**Proteins of the cecum in juvenile female rhesus macaques (rows 1–271 of 6522)**

Cecum was sampled from young female rhesus macaques as one of roughly thirty tissues in an aging survey. Full-thickness tissue was lysed and analysed by label-free data-independent acquisition mass spectrometry. The cecum wall combines a columnar epithelium with a thick smooth muscle coat.

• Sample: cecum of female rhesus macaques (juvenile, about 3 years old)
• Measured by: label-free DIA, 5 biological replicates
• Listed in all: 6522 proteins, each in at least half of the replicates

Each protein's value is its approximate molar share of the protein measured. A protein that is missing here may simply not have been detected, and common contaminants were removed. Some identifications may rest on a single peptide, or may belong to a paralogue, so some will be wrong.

| Rank | Gene or accession | Protein | Abundance (ppm) |
| --- | --- | --- | --- |
| 1 | A0A1D5Q7K7 |  | 120000 |
| 2 | ACTA2 | Actin, cytoplasmic 1 | 60000 |
| 3 | HBB | Hemoglobin subunit epsilon 1 | 48000 |
| 4 | A0A1D5R3S0 |  | 32000 |
| 5 | EGK_15803 | Albumin | 32000 |
| 6 | H2AC20 | Histone H2A | 25000 |
| 7 | TPM1 | Tropomyosin 1 | 24000 |
| 8 | H9Z595 |  | 18000 |
| 9 | H2BC10 | Histone H2B | 16000 |
| 10 | DES | Desmin | 16000 |
| 11 | COL1A2 | Collagen alpha-2(I) chain | 16000 |
| 12 | TAGLN | Transgelin | 15000 |
| 13 | A0A1D5R944 |  | 14000 |
| 14 | MYH11 | Myosin-11 | 13000 |
| 15 | TPM2 | Tropomyosin 2 | 11000 |
| 16 | F6QR30 |  | 10000 |
| 17 | A0A1D5QPZ4 |  | 10000 |
| 18 | FLNA | Filamin A | 9900 |
| 19 | GLNC1 | Globin C1 | 9700 |
| 20 | F7AP85 |  | 9300 |
| 21 | MYL6 | Myosin light polypeptide 6 | 8200 |
| 22 | CNN1 | Calponin | 8200 |
| 23 | KRT8 | Keratin, type II cytoskeletal 8 | 7000 |
| 24 | VIM | Vimentin | 6400 |
| 25 | PPL | Periplakin | 5700 |
| 26 | H1-4 | H1.4 linker histone, cluster member | 5700 |
| 27 | GAPDH | Glyceraldehyde-3-phosphate dehydrogenase | 5400 |
| 28 | PFN1 | Profilin | 5100 |
| 29 | EEF1A1 | Elongation factor 1-alpha | 5000 |
| 30 | H9H2V9 | Ig-like domain-containing protein | 4600 |
| 31 | DCN | Decorin | 4500 |
| 32 | MYL9 | Myosin light chain 9 | 4400 |
| 33 | A0A1D5RJR7 |  | 3900 |
| 34 | F6RL33 | Ig-like domain-containing protein | 3800 |
| 35 | LUM | Lumican | 3300 |
| 36 | HSPB1 | Heat shock protein beta-1 | 3100 |
| 37 | LOC722929 | Tubulin beta chain | 3000 |
| 38 | EGK_09087 | Actin, cytoplasmic 1 | 3000 |
| 39 | EGK_13158 | Collagen alpha-1(VI) chain | 2800 |
| 40 | A0A1D5Q9B4 |  | 2800 |
| 41 | A0A1D5QZP3 |  | 2800 |
| 42 | OGN | Mimecan | 2800 |
| 43 | COL6A3 | Collagen alpha-3(VI) chain | 2700 |
| 44 | PKM2 | Pyruvate kinase | 2600 |
| 45 | F7B0T9 |  | 2600 |
| 46 | HSP90AB1 | Heat shock protein 90 alpha family class B member 1 | 2400 |
| 47 | CKB | Creatine kinase B-type | 2300 |
| 48 | MDH2 | Malate dehydrogenase | 2200 |
| 49 | EGK_14156 | Caldesmon | 2200 |
| 50 | TRIM5/CypA_V1 fusion | Peptidyl-prolyl cis-trans isomerase A | 2100 |
| 51 | EGK_07808 | IF rod domain-containing protein | 2100 |
| 52 | HSPA8 | Heat shock cognate 71 kDa protein | 2000 |
| 53 | ATP5F1B | ATP synthase subunit beta | 2000 |
| 54 | F7HCD8 |  | 2000 |
| 55 | AGR2 | Anterior gradient 2, protein disulphide isomerase family member | 2000 |
| 56 | A0A1D5Q361 |  | 1900 |
| 57 | GSTP1 | Glutathione S-transferase | 1900 |
| 58 | ATP5F1A | ATP synthase subunit alpha | 1900 |
| 59 | A0A1D5QSD3 |  | 1800 |
| 60 | CFL1 | Cofilin 1 | 1800 |
| 61 | A0A1D5R3A7 |  | 1800 |
| 62 | F7DKI0 | Ig-like domain-containing protein | 1700 |
| 63 | A0A1D5R9W7 |  | 1700 |
| 64 | PRELP | Prolargin | 1700 |
| 65 | SELENBP1 | Methanethiol oxidase | 1600 |
| 66 | A0A1D5QVT4 |  | 1600 |
| 67 | F7EZT6 |  | 1600 |
| 68 | F7GIC0 | VWFD domain-containing protein | 1500 |
| 69 | A0A1D5QSC5 |  | 1500 |
| 70 | PRDX6 | Peroxiredoxin-6 | 1500 |
| 71 | SLC25A43 | Solute carrier family 25 member 43 | 1500 |
| 72 | VCL | Vinculin | 1500 |
| 73 | A0A1D5RC92 |  | 1400 |
| 74 | RDX | Radixin | 1400 |
| 75 | A0A1D5QDB6 |  | 1400 |
| 76 | ANXA6 | Annexin | 1400 |
| 77 | A0A1D5QQZ2 |  | 1400 |
| 78 | A0A1D5QP80 |  | 1400 |
| 79 | KRT18 | Keratin 18 | 1300 |
| 80 | ENO1 | phosphopyruvate hydratase | 1300 |
| 81 | TPI1 | Triosephosphate isomerase | 1300 |
| 82 | KRT19 | Keratin, type I cytoskeletal 19 | 1300 |
| 83 | NME2 | Nucleoside diphosphate kinase | 1200 |
| 84 | H1-5 | H1.5 linker histone, cluster member | 1200 |
| 85 | MYL3 | EF-hand calcium-binding domain-containing protein 11 | 1200 |
| 86 | F6SYJ3 |  | 1200 |
| 87 | FABP1 | Fatty acid-binding protein, liver | 1200 |
| 88 | TUBB4A | Tubulin beta chain | 1200 |
| 89 | EGK_12095 | Serotransferrin | 1200 |
| 90 | LOC100430373 | Peptidyl-prolyl cis-trans isomerase | 1200 |
| 91 | LGALS4 | Galectin | 1200 |
| 92 | TPM3 | Tropomyosin alpha-3 chain isoform 2 | 1200 |
| 93 | IFITM10 | Cathepsin D | 1200 |
| 94 | TRAP1 | Heat shock protein 75 kDa, mitochondrial | 1200 |
| 95 | FLNC | Filamin C | 1100 |
| 96 | PDIA3 | Protein disulfide-isomerase | 1100 |
| 97 | HSPA1B | Heat shock 70 kDa protein 1A/1B | 1100 |
| 98 | RPS27A | Ubiquitin-ribosomal protein eS31 fusion protein | 1100 |
| 99 | CD5 | SRCR domain-containing protein | 1100 |
| 100 | TXN | Thioredoxin | 1100 |
| 101 | A0A1D5RC32 |  | 1100 |
| 102 | ALDH1A1 | aldehyde dehydrogenase (NAD(+)) | 1100 |
| 103 | TUBB1 | Tubulin beta chain | 1100 |
| 104 | A0A1D5QPJ7 |  | 1100 |
| 105 | PRDX1 | Peroxiredoxin-1 | 1100 |
| 106 | LDHA | L-lactate dehydrogenase | 1000 |
| 107 | FLNB | Filamin B | 1000 |
| 108 | AKR1B10 | Aldo-keto reductase family 1 member B10 | 1000 |
| 109 | A0A1D5QCX5 |  | 990 |
| 110 | RAB15 | Ras-related protein Rab-15 | 980 |
| 111 | H9H2N4 |  | 970 |
| 112 | CAVIN1 | Caveolae associated protein 1 | 960 |
| 113 | ALDH2 | aldehyde dehydrogenase (NAD(+)) | 940 |
| 114 | MDH1 | Malate dehydrogenase | 920 |
| 115 | SERPINA1 | Alpha-1-antitrypsin | 910 |
| 116 | A0A1D5QAJ7 |  | 910 |
| 117 | LOC714001 | Histone H2B | 900 |
| 118 | F7FMQ2 |  | 890 |
| 119 | HNRNPC | Heterogeneous nuclear ribonucleoproteins C1/C2 isoform b | 880 |
| 120 | MT-CO2 | Cytochrome c oxidase subunit 2 | 860 |
| 121 | SYNM | Synemin isoform A | 850 |
| 122 | EGK_12648 | Zymogen granule membrane protein 16 | 850 |
| 123 | ANXA5 | Annexin | 840 |
| 124 | HNRNPK | Heterogeneous nuclear ribonucleoprotein K | 830 |
| 125 | EGK_00344 | Basement membrane-specific heparan sulfate proteoglycan core protein | 830 |
| 126 | MYH9 | Myosin-9 | 820 |
| 127 | COL4A3 | Collagen type IV alpha 3 chain | 810 |
| 128 | FABP5 | Fatty acid binding protein 5 | 810 |
| 129 | MYLK | Myosin light chain kinase, smooth muscle | 790 |
| 130 | CLCA2 | Calcium-activated chloride channel regulator 1 | 790 |
| 131 | SRI | Sorcin | 790 |
| 132 | EGK_02692 | Actin-depolymerizing factor | 780 |
| 133 | TPM4 | Tropomyosin 4 | 780 |
| 134 | A0A1D5Q4D3 |  | 760 |
| 135 | F7FCL8 |  | 760 |
| 136 | RAB1B | small monomeric GTPase | 750 |
| 137 | PGK1 | Phosphoglycerate kinase | 750 |
| 138 | EGK_18625 | Ig-like domain-containing protein | 750 |
| 139 | TNC | Tenascin | 740 |
| 140 | TUBB2B | Tubulin beta chain | 720 |
| 141 | PIGR | Polymeric immunoglobulin receptor | 720 |
| 142 | LOC711061 | Alcohol dehydrogenase 1B (class I), beta polypeptide | 720 |
| 143 | F7H4H9 |  | 720 |
| 144 | PPIB | Peptidyl-prolyl cis-trans isomerase | 700 |
| 145 | RPLP2 | Large ribosomal subunit protein P2 | 700 |
| 146 | HSPD1 | 60 kDa heat shock protein, mitochondrial | 690 |
| 147 | HSPA5 | Endoplasmic reticulum chaperone BIP | 690 |
| 148 | CYCS | Cytochrome c | 690 |
| 149 | PCBP1 | Poly(rC)-binding protein 1 | 690 |
| 150 | TLN1 | Talin 1 | 690 |
| 151 | GSN | Gelsolin | 680 |
| 152 | MYL12A | Myosin light chain 12B | 660 |
| 153 | TGFBI | Transforming growth factor-beta-induced protein ig-h3 | 650 |
| 154 | F7G7E5 |  | 650 |
| 155 | ATP1A2 | Sodium/potassium-transporting ATPase subunit alpha | 650 |
| 156 | AHNAK | AHNAK nucleoprotein | 640 |
| 157 | EEF2 | Elongation factor 2 | 640 |
| 158 | SMTN | Smoothelin | 640 |
| 159 | SOD1 | Superoxide dismutase [Cu-Zn] | 630 |
| 160 | A0A1D5Q1G9 |  | 630 |
| 161 | CS | Citrate synthase | 620 |
| 162 | EHD2 | EH domain containing 2 | 600 |
| 163 | SLC25A3 | Solute carrier family 25 member 3 | 600 |
| 164 | F7FKY6 |  | 580 |
| 165 | HSPB6 | Heat shock protein beta-6 | 580 |
| 166 | STK11 | ATP synthase F(1) complex subunit delta, mitochondrial | 580 |
| 167 | F7HMC9 |  | 570 |
| 168 | LGALS3 | Galectin | 570 |
| 169 | EGK_04932 | Collagen alpha-3(VI) chain | 570 |
| 170 | HNRNPA1 | Heterogeneous nuclear ribonucleoprotein A1 isoform b | 560 |
| 171 | RPS3 | Small ribosomal subunit protein uS3 | 560 |
| 172 | ARF1 | ADP-ribosylation factor | 550 |
| 173 | H9ERY2 |  | 550 |
| 174 | A0A1D5QRL3 |  | 540 |
| 175 | MYLK2 | Myosin light chain kinase 2, skeletal/cardiac muscle | 540 |
| 176 | APOA1 | Apolipoprotein A-I | 540 |
| 177 | EGK_08760 | Amine oxidase | 530 |
| 178 | EHD1 | EH domain-containing protein 1 | 530 |
| 179 | EGK_14307 | Protein disulfide-isomerase | 520 |
| 180 | F6SAK8 |  | 520 |
| 181 | COL4A2 | Collagen type IV alpha 2 chain | 510 |
| 182 | A0A1D5R4U5 |  | 510 |
| 183 | EIF4A2 | RNA helicase | 510 |
| 184 | P4HB | Protein disulfide-isomerase | 510 |
| 185 | CALM3 | EF-hand calcium-binding domain-containing protein 11 | 510 |
| 186 | SORBS1 | Sorbin and SH3 domain-containing protein 1 isoform 6 | 510 |
| 187 | F6USS1 |  | 510 |
| 188 | F1D893 | Anti-quaternary epitope monoclonal antibody light chain | 510 |
| 189 | PRDX2 | Peroxiredoxin-2 | 500 |
| 190 | I2CYD2 |  | 500 |
| 191 | UQCRC1 | Cytochrome b-c1 complex subunit 1, mitochondrial | 490 |
| 192 | S100A10 | Protein S100-A10 | 490 |
| 193 | A0A1D5QR26 |  | 490 |
| 194 | LOC106996346 | Small ribosomal subunit protein uS2 | 490 |
| 195 | ITGB1 | Integrin beta | 490 |
| 196 | RAB33B | small monomeric GTPase | 490 |
| 197 | TGM2 | Protein-glutamine gamma-glutamyltransferase 2 | 480 |
| 198 | PEBP1 | Phosphatidylethanolamine-binding protein 1 | 480 |
| 199 | DDX17 | RNA helicase | 470 |
| 200 | VDAC2 | Non-selective voltage-gated ion channel VDAC2 | 470 |
| 201 | LDHB | L-lactate dehydrogenase | 470 |
| 202 | LOC705178 | Cytochrome b-c1 complex subunit Rieske, mitochondrial | 460 |
| 203 | RPL12 | Large ribosomal subunit protein uL11 | 460 |
| 204 | AOX1 | aldehyde oxidase | 460 |
| 205 | F7B9T3 |  | 460 |
| 206 | CLTC | Clathrin heavy chain | 460 |
| 207 | HNRNPH1 | Heteroous nuclear ribonucleoprotein H1 | 460 |
| 208 | DPT | Dermatopontin | 460 |
| 209 | PGM5 | Phosphoglucomutase 5 | 450 |
| 210 | RTN4 | Reticulon | 440 |
| 211 | F6XFK1 |  | 440 |
| 212 | GCN1 | 60S acidic ribosomal protein P0 | 440 |
| 213 | A0A1D5QFW0 |  | 440 |
| 214 | S100A6 | Protein S100 | 440 |
| 215 | A0A1D5QS02 |  | 440 |
| 216 | RAN | GTP-binding nuclear protein Ran | 440 |
| 217 | PRDX3 | Thioredoxin-dependent peroxide reductase, mitochondrial | 430 |
| 218 | AKR1E2 | 1,5-anhydro-D-fructose reductase | 430 |
| 219 | A0A1D5RFA2 |  | 430 |
| 220 | EGK_19750 | Prosaposin | 430 |
| 221 | LCP1 | Lymphocyte cytosolic protein 1 | 430 |
| 222 | RAB35 | Ras-related protein Rab-35 | 430 |
| 223 | ACTN4 | Actinin alpha 4 | 420 |
| 224 | CKMT1A | Creatine kinase U-type, mitochondrial | 420 |
| 225 | DONSON | ATP synthase peripheral stalk subunit OSCP, mitochondrial | 420 |
| 226 | HSPCA | Heat shock 90kDa protein 1, alpha | 420 |
| 227 | SRSF1 | Serine/arginine-rich splicing factor 1 | 420 |
| 228 | CCT3 | T-complex protein 1 subunit gamma | 420 |
| 229 | ENO3 | Beta-enolase | 410 |
| 230 | PRDX5 | Peroxiredoxin-5 | 410 |
| 231 | A0A1D5QI23 | NmrA-like family domain-containing protein 1 | 410 |
| 232 | RAB6A | small monomeric GTPase | 410 |
| 233 | I2CUW4 |  | 400 |
| 234 | CCT8 | T-complex protein 1 subunit theta | 400 |
| 235 | EGK_17229 | Calnexin | 400 |
| 236 | RPLP1 | Large ribosomal subunit protein P1 | 400 |
| 237 | SQOR | Sulfide:quinone oxidoreductase, mitochondrial | 400 |
| 238 | ETFB | Electron transfer flavoprotein subunit beta | 400 |
| 239 | TALDO1 | Transaldolase | 400 |
| 240 | WDR1 | WD repeat-containing protein 1 | 390 |
| 241 | ATP1A1 | Sodium/potassium-transporting ATPase subunit alpha | 390 |
| 242 | TKT | transketolase | 390 |
| 243 | PTGES3 | Prostaglandin E synthase 3 | 390 |
| 244 | UBE2N | E2 ubiquitin-conjugating enzyme | 390 |
| 245 | A0A1D5QCV8 |  | 390 |
| 246 | CAPZA2 | F-actin-capping protein subunit alpha | 390 |
| 247 | FN1 | Fibronectin | 390 |
| 248 | RPS16 | Small ribosomal subunit protein uS9 | 380 |
| 249 | AHCY | Adenosylhomocysteinase | 380 |
| 250 | C14H11orf91 | CD59 glycoprotein | 380 |
| 251 | HMGCS2 | Hydroxymethylglutaryl-CoA synthase | 380 |
| 252 | A0A1D5QXL2 |  | 380 |
| 253 | A0A1D5QS47 |  | 380 |
| 254 | EGK_14723 | Chloride intracellular channel protein | 380 |
| 255 | ATP6 | ATP synthase subunit a | 380 |
| 256 | COX5A | Cytochrome c oxidase subunit 5A, mitochondrial | 380 |
| 257 | IDH2 | isocitrate dehydrogenase (NADP(+)) | 380 |
| 258 | F7FFN3 |  | 370 |
| 259 | EGK_14778 | Small ribosomal subunit protein uS13 | 370 |
| 260 | ARPC4 | Actin-related protein 2/3 complex subunit 4 | 370 |
| 261 | GSTM1 | Glutathione S-transferase | 370 |
| 262 | RPN1 | Dolichyl-diphosphooligosaccharide--protein glycosyltransferase subunit 1 | 370 |
| 263 | EEF1B2 | Elongation factor 1-beta | 370 |
| 264 | F6TLV2 |  | 360 |
| 265 | EGK_12206 | LIM zinc-binding domain-containing protein | 360 |
| 266 | NASP | Nuclear autoantigenic sperm protein | 360 |
| 267 | KRT20 | Keratin, type I cytoskeletal 20 | 360 |
| 268 | ATP1B1 | Sodium/potassium-transporting ATPase subunit beta | 360 |
| 269 | EGK_01867 | Laminin subunit gamma-1 | 360 |
| 270 | PGAM1 | Phosphoglycerate mutase | 350 |
| 271 | VCP | Transitional endoplasmic reticulum ATPase | 350 |

Smooth muscle proteins (smooth muscle actin, desmin, transgelin, myosin-11, calponin) and histones are among the most abundant rows, pointing to a large muscular contribution. Epithelial markers such as keratin 8 and periplakin appear lower down, as does aquaporin-8, a water channel typical of colonic-type epithelium.